# AKR1B1, Aldo-keto reductase family 1 member B1 in Equus caballus

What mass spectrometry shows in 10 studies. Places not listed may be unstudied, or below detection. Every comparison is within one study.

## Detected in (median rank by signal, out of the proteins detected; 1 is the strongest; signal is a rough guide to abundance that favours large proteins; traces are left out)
- left ventricle: rank 59 of 3600 (2 studies, 51 to 67)
- right ventricle: rank 92 of 4600 (1 study)
- right atrium: rank 92 of 3900 (2 studies, 87 to 98)
- left atrium: rank 100 of 3100 (3 studies, 65 to 110)
- endometrium: rank 130 of 2000 (1 study)
- superficial digital flexor tendon: rank 190 of 4600 (1 study)
- common digital extensor tendon: rank 200 of 3800 (1 study)
- deep digital flexor tendon: rank 220 of 3900 (1 study)
- articular cartilage: rank 220 of 3000 (1 study)
- dental pulp: rank 140 of 880 (1 study)
- seminal plasma: rank 180 of 550 (1 study)
- myofibroblasts: rank 550 of 3200 (1 study)
- yolk sac fluid: rank 310 of 660 (1 study)